Title: Lipidome of acetylated LDL-loaded mouse bone marrow-derived macrophages after TLR3 stimulation (rows 1–243 of 486)

Macrophages derived from the bone marrow of male C57BL/6J mice were given acetylated LDL for 2 h, then a TLR3 ligand or a mock medium change for 48 h. TLR3 senses double-stranded RNA, a viral signal, and signals through TRIF to induce type I interferons and inflammatory genes. Cellular lipids were quantified per cell by shotgun lipidomics.

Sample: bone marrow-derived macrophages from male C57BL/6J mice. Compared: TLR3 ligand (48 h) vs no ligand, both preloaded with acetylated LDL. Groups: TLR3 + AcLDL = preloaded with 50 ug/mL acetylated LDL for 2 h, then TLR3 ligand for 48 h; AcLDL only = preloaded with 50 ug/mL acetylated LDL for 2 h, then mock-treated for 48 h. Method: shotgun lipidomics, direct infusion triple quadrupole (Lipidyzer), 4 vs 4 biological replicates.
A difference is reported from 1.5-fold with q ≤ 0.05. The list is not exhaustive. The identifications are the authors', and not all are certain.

Of 689 compounds compared, 474 were higher and 12 lower in “TLR3 + AcLDL” than in “AcLDL only”.

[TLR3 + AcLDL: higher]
• TG 18:2_28:0; 11×, 4/4 agree
• TG 20:4_32:2; 10×, 4/4 agree
• TG 20:3_36:4; 9.8×, 4/4 agree
• TG 20:4_34:3; 9.5×, 4/4 agree
• TG 18:2_30:1; 9.1×, 4/4 agree
• TG 18:1_28:0; 8.9×, 4/4 agree
• TG 12:0_34:2; 8.9×, 4/4 agree
• TG 20:4_32:1; 8.9×, 4/4 agree
• TG 20:3_32:2; 8.9×, 4/4 agree
• TG 18:1_30:1; 8.7×, 4/4 agree
• TG 20:3_32:1; 8.4×, 4/4 agree
• TG 20:4_36:3; 8.3×, 4/4 agree
• TG 20:4_30:0; 8.2×, 4/4 agree
• TG 16:0_30:1; 8.2×, 4/4 agree
• TG 20:3_34:3; 8.1×, 4/4 agree
• TG 16:0_28:0; 8.1×, 4/4 agree
• TG 12:0_32:0; 7.9×, 4/4 agree
• TG 16:1_32:2; 7.9×, 4/4 agree
• TG 14:0_34:3; 7.8×, 4/4 agree
• TG 20:4_38:6; 7.5×, 4/4 agree
• TG 20:4_38:5; 7.5×, 4/4 agree
• TG 18:2_34:3; 7.5×, 4/4 agree
• TG 20:3_36:3; 7.4×, 4/4 agree
• TG 20:4_38:4; 7.4×, 4/4 agree
• TG 18:2_34:4; 7.4×, 4/4 agree
• TG 20:3_34:2; 7.3×, 4/4 agree
• TG 20:4_34:2; 7.3×, 4/4 agree
• TG 14:0_32:2; 7.3×, 4/4 agree
• TG 20:3_38:5; 7.2×, 4/4 agree
• TG 16:0_34:4; 7.2×, 4/4 agree
• TG 20:5_34:2; 7.2×, 4/4 agree
• TG 18:2_36:5; 7.2×, 4/4 agree
• TG 20:3_30:0; 7.1×, 4/4 agree
• TG 16:1_34:3; 7.1×, 4/4 agree
• TG 12:0_34:1; 7.1×, 4/4 agree
• TG 18:3_36:3; 7.1×, 4/4 agree
• TG 18:1_34:4; 7×, 4/4 agree
• TG 16:1_36:4; 7×, 4/4 agree
• TG 16:1_36:3; 7×, 4/4 agree
• TG 14:0_36:4; 6.9×, 4/4 agree
• TG 14:1_34:2; 6.9×, 4/4 agree
• TG 20:5_34:1; 6.9×, 4/4 agree
• TG 20:4_36:4; 6.8×, 4/4 agree
• TG 18:3_34:2; 6.8×, 4/4 agree
• TG 16:1_32:1; 6.8×, 4/4 agree
• TG 18:2_38:6; 6.8×, 4/4 agree
• TG 18:2_32:2; 6.8×, 4/4 agree
• TG 20:4_38:3; 6.5×, 4/4 agree
• TG 22:6_34:3; 6.5×, 4/4 agree
• TG 22:6_32:2; 6.5×, 4/4 agree
• TG 18:2_36:4; 6.5×, 4/4 agree
• TG 18:0_30:1; 6.5×, 4/4 agree
• TG 14:0_38:5; 6.5×, 4/4 agree
• TG 18:1_36:5; 6.4×, 4/4 agree
• TG 20:4_34:1; 6.4×, 4/4 agree
• TG 18:1_34:3; 6.4×, 4/4 agree
• TG 16:0_40:1; 6.3×, 4/4 agree
• TG 12:0_36:3; 6.3×, 4/4 agree
• TG 18:1_40:1; 6.2×, 4/4 agree
• TG 18:1_38:6; 6.2×, 4/4 agree
• TG 16:1_34:2; 6.1×, 4/4 agree
• TG 22:6_32:1; 6.1×, 4/4 agree
• TG 16:0_34:3; 6.1×, 4/4 agree
• TG 20:5_32:0; 6.1×, 4/4 agree
• TG 16:0_36:5; 6.1×, 4/4 agree
• TG 16:1_38:5; 6×, 4/4 agree
• TG 20:3_34:1; 6×, 4/4 agree
• TG 20:5_34:0; 6×, 4/4 agree
• TG 14:0_36:3; 5.9×, 4/4 agree
• TG 14:0_32:1; 5.9×, 4/4 agree
• TG 20:2_34:3; 5.9×, 4/4 agree
• TG 18:2_38:5; 5.9×, 4/4 agree
• TG 14:1_34:1; 5.8×, 4/4 agree
• TG 20:4_32:0; 5.8×, 4/4 agree
• TG 18:2_32:1; 5.8×, 4/4 agree
• TG 18:1_32:2; 5.8×, 4/4 agree
• TG 22:4_34:3; 5.8×, 4/4 agree
• TG 16:1_38:4; 5.7×, 4/4 agree
• TG 22:6_30:0; 5.7×, 4/4 agree
• TG 18:1_36:4; 5.7×, 4/4 agree
• TG 22:6_36:4; 5.7×, 4/4 agree
• TG 18:3_34:1; 5.6×, 4/4 agree
• TG 18:2_36:3; 5.6×, 4/4 agree
• TG 14:0_38:4; 5.6×, 4/4 agree
• TG 18:3_32:0; 5.6×, 4/4 agree
• TG 16:1_30:0; 5.5×, 4/4 agree
• TG 16:1_38:6; 5.5×, 4/4 agree
• TG 14:0_38:6; 5.5×, 4/4 agree
• TG 18:3_36:4; 5.5×, 4/4 agree
• TG 14:0_34:2; 5.4×, 4/4 agree
• TG 20:3_32:0; 5.4×, 4/4 agree
• TG 18:2_34:2; 5.4×, 4/4 agree
• TG 12:0_36:4; 5.4×, 4/4 agree
• TG 16:1_40:6; 5.4×, 4/4 agree
• TG 18:0_28:0; 5.4×, 4/4 agree
• TG 16:0_38:6; 5.4×, 4/4 agree
• TG 16:0_32:2; 5.3×, 4/4 agree
• TG 16:0_39:1; 5.3×, 4/4 agree
• TG 16:0_36:4; 5.3×, 4/4 agree
• TG 22:6_36:3; 5.3×, 4/4 agree
• TG 22:6_34:2; 5.2×, 4/4 agree
• TG 18:1_38:5; 5.2×, 4/4 agree
• TG 22:5_30:0; 5.2×, 4/4 agree
• TG 22:4_36:3; 5.2×, 4/4 agree
• TG 22:4_32:1; 5.2×, 4/4 agree
• TG 18:1_39:1; 5.1×, 4/4 agree
• TG 18:2_40:8; 5.1×, 4/4 agree
• TG 18:2_30:0; 5.1×, 4/4 agree
• TG 16:1_36:2; 5.1×, 4/4 agree
• TG 18:1_40:7; 5.1×, 4/4 agree
• TG 16:0_40:8; 5×, 4/4 agree
• TG 18:1_36:3; 5×, 4/4 agree
• TG 18:1_40:8; 5×, 4/4 agree
• TG 18:3_34:0; 5×, 4/4 agree
• TG 18:1_40:2; 5×, 4/4 agree
• TG 18:2_38:4; 5×, 4/4 agree
• TG 20:2_32:1; 5×, 4/4 agree
• TG 18:3_36:2; 5×, 4/4 agree
• TG 16:1_38:3; 5×, 4/4 agree
• TG 18:1_40:6; 5×, 4/4 agree
• TG 18:2_40:6; 5×, 4/4 agree
• TG 22:5_36:3; 5×, 4/4 agree
• TG 20:2_32:2; 5×, 4/4 agree
• TG 16:1_34:1; 5×, 4/4 agree
• TG 18:1_32:1; 5×, 4/4 agree
• TG 20:2_36:4; 4.9×, 4/4 agree
• TG 18:2_40:7; 4.9×, 4/4 agree
• TG 22:5_32:2; 4.9×, 4/4 agree
• TG 16:1_40:7; 4.9×, 4/4 agree
• TG 20:3_36:2; 4.8×, 4/4 agree
• TG 18:0_34:4; 4.8×, 4/4 agree
• TG 22:5_32:1; 4.8×, 4/4 agree
• TG 20:4_36:2; 4.8×, 4/4 agree
• TG 22:5_36:4; 4.8×, 4/4 agree
• TG 22:6_34:1; 4.8×, 4/4 agree
• TG 22:5_34:3; 4.8×, 4/4 agree
• TG 22:4_34:2; 4.8×, 4/4 agree
• TG 18:0_34:3; 4.8×, 4/4 agree
• TG 20:1_32:2; 4.7×, 4/4 agree
• TG 16:0_40:2; 4.7×, 4/4 agree
• TG 16:0_42:7; 4.7×, 4/4 agree
• TG 16:0_38:5; 4.7×, 4/4 agree
• TG 20:4_33:1; 4.7×, 4/4 agree
• TG 16:1_38:2; 4.7×, 4/4 agree
• TG 22:4_34:1; 4.6×, 4/4 agree
• TG 16:0_40:7; 4.6×, 4/4 agree
• TG 20:4_33:2; 4.6×, 4/4 agree
• TG 16:1_32:0; 4.6×, 4/4 agree
• TG 20:4_35:1; 4.6×, 4/4 agree
• TG 22:6_36:2; 4.6×, 4/4 agree
• TG 16:0_42:6; 4.6×, 4/4 agree
• TG 18:1_36:6; 4.6×, 4/4 agree
• TG 17:0_34:3; 4.6×, 4/4 agree
• TG 22:4_30:0; 4.6×, 4/4 agree
• TG 18:1_34:2; 4.6×, 4/4 agree
• TG 14:0_30:0; 4.6×, 4/4 agree
• TG 18:3_38:3; 4.6×, 4/4 agree
• TG 18:2_39:1; 4.5×, 4/4 agree
• TG 16:0_36:3; 4.5×, 4/4 agree
• TG 22:6_38:5; 4.5×, 4/4 agree
• TG 15:0_36:4; 4.5×, 4/4 agree
• TG 18:2_40:5; 4.4×, 4/4 agree
• TG 22:5_34:2; 4.4×, 4/4 agree
• TG 18:2_34:1; 4.4×, 4/4 agree
• TG 17:0_36:4; 4.4×, 4/4 agree
• TG 14:0_34:1; 4.4×, 4/4 agree
• TG 20:5_36:1; 4.4×, 4/4 agree
• TG 20:0_32:1; 4.4×, 4/4 agree
• TG 16:0_40:6; 4.3×, 4/4 agree
• TG 16:0_37:0; 4.3×, 4/4 agree
• TG 14:0_36:2; 4.3×, 4/4 agree
• TG 20:1_36:4; 4.3×, 4/4 agree
• TG 22:6_36:1; 4.3×, 4/4 agree
• TG 18:1_40:5; 4.3×, 4/4 agree
• TG 16:1_36:1; 4.3×, 4/4 agree
• TG 20:4_31:0; 4.3×, 4/4 agree
• TG 14:0_38:3; 4.3×, 4/4 agree
• TG 20:2_36:3; 4.3×, 4/4 agree
• TG 22:6_32:0; 4.3×, 4/4 agree
• TG 20:1_34:3; 4.3×, 4/4 agree
• TG 17:0_32:2; 4.3×, 4/4 agree
• TG 18:0_36:5; 4.3×, 4/4 agree
• TG 18:1_30:0; 4.3×, 4/4 agree
• TG 18:1_38:0; 4.3×, 4/4 agree
• TG 20:2_30:0; 4.2×, 4/4 agree
• TG 14:1_36:3; 4.2×, 4/4 agree
• TG 16:0_32:1; 4.2×, 4/4 agree
• TG 18:1_38:4; 4.2×, 4/4 agree
• TG 12:0_36:2; 4.2×, 4/4 agree
• TG 17:0_36:3; 4.1×, 4/4 agree
• TG 22:4_36:2; 4.1×, 4/4 agree
• CE 12:0; 4.1×, 4/4 agree
• TG 18:1_40:4; 4.1×, 4/4 agree
• TG 18:2_36:6; 4.1×, 4/4 agree
• TG 18:0_32:2; 4.1×, 4/4 agree
• TG 16:0_38:4; 4.1×, 4/4 agree
• TG 18:1_37:0; 4.1×, 4/4 agree
• TG 14:1_32:0; 4.1×, 4/4 agree
• TG 18:3_36:1; 4.1×, 4/4 agree
• TG 20:1_32:1; 4×, 4/4 agree
• TG 22:4_32:0; 4×, 4/4 agree
• TG 18:2_31:1; 4×, 4/4 agree
• TG 14:0_38:2; 4×, 4/4 agree
• TG 16:0_40:3; 4×, 4/4 agree
• TG 20:4_38:2; 4×, 4/4 agree
• TG 20:4_33:0; 4×, 4/4 agree
• TG 16:1_35:2; 4×, 4/4 agree
• TG 20:0_34:2; 4×, 4/4 agree
• TG 18:0_38:6; 4×, 4/4 agree
• TG 16:0_40:5; 4×, 4/4 agree
• TG 18:2_36:2; 4×, 4/4 agree
• TG 20:2_34:2; 3.9×, 4/4 agree
• TG 18:2_38:3; 3.9×, 4/4 agree
• TG 22:5_34:1; 3.9×, 4/4 agree
• TG 14:1_36:2; 3.9×, 4/4 agree
• TG 15:0_36:3; 3.9×, 4/4 agree
• TG 18:0_40:7; 3.9×, 4/4 agree
• TG 16:0_34:2; 3.9×, 4/4 agree
• TG 20:0_32:4; 3.9×, 4/4 agree
• TG 18:1_34:1; 3.8×, 4/4 agree
• TG 18:2_29:0; 3.8×, 4/4 agree
• TG 16:0_40:4; 3.8×, 4/4 agree
• TG 16:1_34:0; 3.8×, 4/4 agree
• TG 22:6_34:0; 3.8×, 4/4 agree
• TG 18:0_38:7; 3.8×, 4/4 agree
• TG 22:5_38:5; 3.8×, 4/4 agree
• TG 20:1_30:0; 3.8×, 4/4 agree

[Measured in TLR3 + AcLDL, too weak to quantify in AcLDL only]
• TG 18:1_30:2; 4/4 replicates
• TG 18:2_30:2; 4/4 replicates
• TG 18:0_30:2; 4/4 replicates
• TG 12:0_34:0; 4/4 replicates

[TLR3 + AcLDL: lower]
• PE 16:0/14:0; 3.6×, 4/4 agree
• PE P-16:0/16:0; 3.6×, 4/4 agree
• PE P-18:0/16:0; 2.8×, 4/4 agree
• PE P-18:1/16:0; 2.6×, 4/4 agree
• PE O-18:0/16:0; 2.4×, 4/4 agree
• PE P-18:2/18:2; 2.2×, 4/4 agree
• PE O-16:0/16:0; 2.1×, 3/3 agree
• PE P-18:2/20:4; 2.1×, 4/4 agree
• PE 16:0/16:0; 1.8×, 4/4 agree
• LPC 18:0; 1.8×, 4/4 agree
• LPE 18:0; 1.6×, 4/4 agree
• LPE 16:0; 1.5×, 4/4 agree

Triacylglycerols dominate the increases, many up roughly seven- to eleven-fold. The decreases fall mainly on ether-linked and plasmalogen phosphatidylethanolamines with a 16:0 chain, along with a few lysophospholipids such as LPC 18:0 and LPE 16:0.